**Sphingomyelin species in human MCF-7 breast cancer cells after palbociclib versus vehicle**

MCF-7 breast cancer cells were treated for a week with 200 nM palbociclib or DMSO vehicle. Palbociclib inhibits CDK4 and CDK6, blocking phosphorylation of the retinoblastoma protein and arresting cells in G1. Sphingomyelins were measured by targeted shotgun lipidomics.

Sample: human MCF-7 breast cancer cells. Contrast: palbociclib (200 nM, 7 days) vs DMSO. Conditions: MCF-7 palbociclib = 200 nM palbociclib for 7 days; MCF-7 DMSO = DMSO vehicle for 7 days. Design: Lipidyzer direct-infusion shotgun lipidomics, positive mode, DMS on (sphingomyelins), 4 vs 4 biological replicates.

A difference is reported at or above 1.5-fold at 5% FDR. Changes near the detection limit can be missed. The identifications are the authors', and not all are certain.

Of 12 compounds tested, 2 were higher and none lower in “MCF-7 palbociclib” than in “MCF-7 DMSO”.

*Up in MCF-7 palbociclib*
* SM 18:1;O2/26:0	2.1-fold, 4/4 agree
* SM 18:1;O2/24:0	1.5-fold, 4/4 agree

The saturated very-long-chain 26:0 and 24:0 sphingomyelins increase. A similar increase appears after estrogen receptor degradation in these cells, so it may reflect growth arrest in general rather than anything specific to CDK4/6.